LOC100786888 T-complex protein 1 subunit delta, Glycine max [I1K5G1]

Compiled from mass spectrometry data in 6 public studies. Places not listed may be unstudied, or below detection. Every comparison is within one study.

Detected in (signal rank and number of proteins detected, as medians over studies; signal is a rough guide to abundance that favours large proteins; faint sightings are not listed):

* root [no. 320 of 5500 (1 study)]
* miso (microbial community with Glycine max) [no. 260 of 1200 (1 study)]
* tofu [no. 420 of 1300 (1 study)]
* alternative protein food [no. 780 of 4300 (1 study)]
* leaf [no. 1800 of 4500 (2 studies, 660 to 2900)]
* radicle [no. 1600 of 3100 (1 study)]